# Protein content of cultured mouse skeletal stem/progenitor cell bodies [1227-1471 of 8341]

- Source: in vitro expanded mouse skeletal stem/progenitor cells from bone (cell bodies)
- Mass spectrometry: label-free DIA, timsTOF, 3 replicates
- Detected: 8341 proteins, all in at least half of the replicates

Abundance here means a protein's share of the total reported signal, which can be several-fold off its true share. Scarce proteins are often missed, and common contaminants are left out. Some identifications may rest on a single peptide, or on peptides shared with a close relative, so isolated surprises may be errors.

1227. Arhgef1 [Q61210]  0.014%
1228. Epb41 [P48193]  0.014%
1229. Klc1 [O88447]  0.014%
1230. Ahcy [P50247]  0.014%
1231. Cers2 [Q924Z4]  0.014%
1232. Psma3 [O70435]  0.014%
1233. Skic2 [Q6NZR5]  0.014%
1234. Rala [P63321]  0.014%
1235. Glrx3 [Q9CQM9]  0.014%
1236. Chmp3 [Q9CQ10]  0.014%
1237. Wls [Q6DID7]  0.014%
1238. Rsad2 [Q8CBB9]  0.014%
1239. Cycs [P62897]  0.014%
1240. Myl1 [P05977]  0.014%
1241. Smarcc2 [Q6PDG5]  0.014%
1242. Pla2g4a [P47713]  0.014%
1243. Adgre1 [Q61549]  0.014%
1244. Lrrc25 [Q8K1T1]  0.014%
1245. Srpra [Q9DBG7]  0.014%
1246. Gstm2 [P15626]  0.014%
1247. Nudt2 [P56380]  0.014%
1248. Ndufa7 [Q9Z1P6]  0.014%
1249. Ruvbl1 [P60122]  0.014%
1250. Sf1 [Q64213]  0.014%
1251. Inpp5d [Q9ES52]  0.014%
1252. Dennd5a [Q6PAL8]  0.014%
1253. Man2b1 [O09159]  0.014%
1254. Vasp [P70460]  0.014%
1255. Fuca1 [Q99LJ1]  0.014%
1256. Glul [P15105]  0.014%
1257. Map2k2 [Q63932]  0.014%
1258. Acot1 [O55137]  0.014%
1259. Ndufb5 [Q9CQH3]  0.014%
1260. Naxd [Q9CZ42]  0.014%
1261. Carhsp1 [Q9CR86]  0.014%
1262. Plpbp [Q9Z2Y8]  0.014%
1263. G3bp2 [P97379]  0.014%
1264. Pdxdc1 [Q99K01]  0.014%
1265. Atox1 [O08997]  0.014%
1266. Acot8 [P58137]  0.014%
1267. Ap3s1 [Q9DCR2]  0.014%
1268. Prelp [Q9JK53]  0.014%
1269. Stat2 [Q9WVL2]  0.013%
1270. Tm9sf4 [Q8BH24]  0.013%
1271. Pacsin2 [Q9WVE8]  0.013%
1272. Psmc4 [P54775]  0.013%
1273. S100a13 [P97352]  0.013%
1274. Ak3 [Q9WTP7]  0.013%
1275. Psma6 [Q9QUM9]  0.013%
1276. Copz1 [P61924]  0.013%
1277. Ubr4 [A2AN08]  0.013%
1278. Lyn [P25911]  0.013%
1279. Arfip1 [G5E8V9]  0.013%
1280. Bgn [P28653]  0.013%
1281. Nceh1 [Q8BLF1]  0.013%
1282. Srsf5 [O35326]  0.013%
1283. Dhrs1 [Q99L04]  0.013%
1284. Ociad1 [Q9CRD0]  0.013%
1285. Gna13 [P27601]  0.013%
1286. Vamp8 [O70404]  0.013%
1287. Dync1li2 [Q6PDL0]  0.013%
1288. Nop56 [Q9D6Z1]  0.013%
1289. FAM120A [Q6A0A9]  0.013%
1290. Mrc2 [Q64449]  0.013%
1291. Nudt5 [Q9JKX6]  0.013%
1292. Rbm39 [Q8VH51]  0.013%
1293. Hmgb1 [P63158]  0.013%
1294. Srp54 [P14576]  0.013%
1295. Pelo [Q80X73]  0.013%
1296. Mybbp1a [Q7TPV4]  0.013%
1297. Golga7 [Q91W53]  0.013%
1298. Dhrs7 [Q9CXR1]  0.013%
1299. Nfkb2 [Q9WTK5]  0.013%
1300. Hdgf [P51859]  0.013%
1301. Creg1 [O88668]  0.013%
1302. QNG1 [G3X8U3]  0.013%
1303. Pik3ap1 [Q9EQ32]  0.013%
1304. Srp9 [P49962]  0.013%
1305. Mmp14 [P53690]  0.013%
1306. Ctsk [P55097]  0.013%
1307. Eif5 [P59325]  0.013%
1308. Fis1 [Q9CQ92]  0.013%
1309. Atp5mk [Q78IK2]  0.013%
1310. Gga1 [Q8R0H9]  0.013%
1311. Ndufb7 [Q9CR61]  0.013%
1312. Top2b [Q64511]  0.013%
1313. Eif1a [Q60872]  0.013%
1314. Basp1 [Q91XV3]  0.013%
1315. Bax [Q07813]  0.013%
1316. Sugt1 [Q9CX34]  0.013%
1317. Lsp1 [P19973]  0.013%
1318. Sf3a1 [Q8K4Z5]  0.013%
1319. Skic8 [Q9ERF3]  0.013%
1320. Acaa1a [Q921H8]  0.013%
1321. Rbm8a [Q9CWZ3]  0.013%
1322. Cdk2 [P97377]  0.013%
1323. Bri3bp [Q8BXV2]  0.013%
1324. Naxe [Q8K4Z3]  0.013%
1325. Ipo7 [Q9EPL8]  0.013%
1326. Abi1 [Q8CBW3]  0.013%
1327. Ten1 [Q9D7K2]  0.013%
1328. Cbr3 [Q8K354]  0.013%
1329. Fcer1g [P20491]  0.013%
1330. Selenof [Q9ERR7]  0.013%
1331. Eif2s3x [Q9Z0N1]  0.013%
1332. Ppp2r2a [Q6P1F6]  0.013%
1333. Ralb [Q9JIW9]  0.013%
1334. Rexo2 [Q9D8S4]  0.013%
1335. Prkar2b [P31324]  0.013%
1336. Rbbp4 [Q60972]  0.013%
1337. Psmd14 [O35593]  0.013%
1338. Suclg1 [Q9WUM5]  0.013%
1339. mt-Co3 [P00416]  0.013%
1340. Gfus [P23591]  0.013%
1341. Acot13 [Q9CQR4]  0.013%
1342. Cav1 [P49817]  0.013%
1343. Prmt5 [Q8CIG8]  0.013%
1344. Cast [P51125]  0.013%
1345. Ctrb1 [Q9CR35]  0.013%
1346. Tap2 [P36371]  0.012%
1347. Trex1 [Q91XB0]  0.012%
1348. Ssr3 [Q9DCF9]  0.012%
1349. Inf2 [Q0GNC1]  0.012%
1350. Ilf2 [Q9CXY6]  0.012%
1351. Gng2 [P63213]  0.012%
1352. Mapre1 [Q61166]  0.012%
1353. Mprip [P97434]  0.012%
1354. Pfdn1 [Q9CWM4]  0.012%
1355. Prkcb [P68404]  0.012%
1356. Atp1a3 [Q6PIC6]  0.012%
1357. Sypl1 [O09117]  0.012%
1358. Twf2 [Q9Z0P5]  0.012%
1359. Hibadh [Q99L13]  0.012%
1360. Ddah2 [Q99LD8]  0.012%
1361. Ssr2 [Q9CPW5]  0.012%
1362. Tmt1b [Q9DD20]  0.012%
1363. Calm1/Calm2/Calm3 [P0DP26]  0.012%
1364. Atad1 [Q9D5T0]  0.012%
1365. Mcm3 [P25206]  0.012%
1366. Cars1 [Q9ER72]  0.012%
1367. Ppp1r7 [Q3UM45]  0.012%
1368. Pdcd10 [Q8VE70]  0.012%
1369. Dazap1 [Q9JII5]  0.012%
1370. Rabggta [Q9JHK4]  0.012%
1371. Naga [Q9QWR8]  0.012%
1372. Usp7 [Q6A4J8]  0.012%
1373. Yipf5 [Q9EQQ2]  0.012%
1374. Cisd2 [Q9CQB5]  0.012%
1375. Abcd3 [P55096]  0.012%
1376. Uchl1 [Q9R0P9]  0.012%
1377. Ndufb6 [Q3UIU2]  0.012%
1378. Rdh11 [Q9QYF1]  0.012%
1379. Ddx6 [P54823]  0.012%
1380. Elmo1 [Q8BPU7]  0.012%
1381. Flot2 [Q60634]  0.012%
1382. Snrpa [Q62189]  0.012%
1383. Plin3 [Q9DBG5]  0.012%
1384. Eif3g [Q9Z1D1]  0.012%
1385. Cd44 [P15379]  0.012%
1386. Cyp51a1 [Q8K0C4]  0.012%
1387. Col11a1 [Q61245]  0.012%
1388. Cbfb [Q08024]  0.012%
1389. Mmut [P16332]  0.012%
1390. Asl [Q91YI0]  0.012%
1391. Ufsp2 [Q99K23]  0.012%
1392. Gmpr2 [Q99L27]  0.012%
1393. Stoml2 [Q99JB2]  0.012%
1394. Syk [P48025]  0.012%
1395. Mgst1 [Q91VS7]  0.012%
1396. Gatd1 [Q8BFQ8]  0.012%
1397. Arap1 [Q4LDD4]  0.012%
1398. Cstf2 [Q8BIQ5]  0.012%
1399. Ctbp2 [P56546]  0.012%
1400. Agps [Q8C0I1]  0.012%
1401. Smpd2 [O70572]  0.012%
1402. Ptk7 [Q8BKG3]  0.012%
1403. Ncam1 [P13595]  0.012%
1404. Hmox2 [O70252]  0.012%
1405. Hnrnpll [Q921F4]  0.012%
1406. Cbx3 [P23198]  0.012%
1407. Sf3b2 [Q3UJB0]  0.012%
1408. Hm13 [Q9D8V0]  0.012%
1409. Abr [Q5SSL4]  0.012%
1410. Cyb561d2 [Q9WUE3]  0.012%
1411. Bzw2 [Q2L4X1]  0.012%
1412. Ddrgk1 [Q80WW9]  0.012%
1413. Iigp1 [Q9QZ85]  0.012%
1414. Srxn1 [Q9D975]  0.012%
1415. Prpf8 [Q99PV0]  0.012%
1416. Acbd3 [Q8BMP6]  0.012%
1417. Nherf1 [P70441]  0.012%
1418. Rer1 [Q9CQU3]  0.012%
1419. Acsl5 [Q8JZR0]  0.012%
1420. Aldh6a1 [Q9EQ20]  0.012%
1421. Rps27l [Q6ZWY3]  0.012%
1422. Ripk3 [Q9QZL0]  0.012%
1423. Tor3a [Q9ER38]  0.012%
1424. Atxn10 [P28658]  0.012%
1425. Ndufa10 [Q99LC3]  0.012%
1426. Myo1f [P70248]  0.012%
1427. Naa50 [Q6PGB6]  0.012%
1428. Gpx7 [Q99LJ6]  0.012%
1429. Ckm [P07310]  0.012%
1430. Fubp1 [Q91WJ8]  0.012%
1431. Prkaa1 [Q5EG47]  0.012%
1432. Asrgl1 [Q8C0M9]  0.012%
1433. Chmp4b [Q9D8B3]  0.012%
1434. Ndufb2 [Q9CPU2]  0.012%
1435. Plbd2 [Q3TCN2]  0.011%
1436. Ehd2 [Q8BH64]  0.011%
1437. Crk [Q64010]  0.011%
1438. Lpcat1 [Q3TFD2]  0.011%
1439. Ndufs2 [Q91WD5]  0.011%
1440. Tpd52 [Q62393]  0.011%
1441. Nploc4 [P60670]  0.011%
1442. Pdia5 [Q921X9]  0.011%
1443. Dock7 [Q8R1A4]  0.011%
1444. Mphosph8 [Q3TYA6]  0.011%
1445. Mboat7 [Q8CHK3]  0.011%
1446. Gnas [P63094]  0.011%
1447. Cybc1 [Q3TYS2]  0.011%
1448. Cbr2 [P08074]  0.011%
1449. Capn1 [O35350]  0.011%
1450. Uba6 [Q8C7R4]  0.011%
1451. Snx18 [Q91ZR2]  0.011%
1452. Crip1 [P63254]  0.011%
1453. Ecpas [Q6PDI5]  0.011%
1454. Eci1 [P42125]  0.011%
1455. Tlr13 [Q6R5N8]  0.011%
1456. Pdcd5 [P56812]  0.011%
1457. Gcn1 [E9PVA8]  0.011%
1458. Ncf4 [P97369]  0.011%
1459. Mrps22 [Q9CXW2]  0.011%
1460. Lsm4 [Q9QXA5]  0.011%
1461. Gorasp2 [Q99JX3]  0.011%
1462. Tmem106a [Q8VC04]  0.011%
1463. Tnpo3 [Q6P2B1]  0.011%
1464. Far1 [Q922J9]  0.011%
1465. Safb2 [Q80YR5]  0.011%
1466. Pygb [Q8CI94]  0.011%
1467. Ndufa6 [Q9CQZ5]  0.011%
1468. Cpt1a [P97742]  0.011%
1469. Bst2 [Q8R2Q8]  0.011%
1470. Aip [O08915]  0.011%
1471. H1-0 [P10922]  0.011%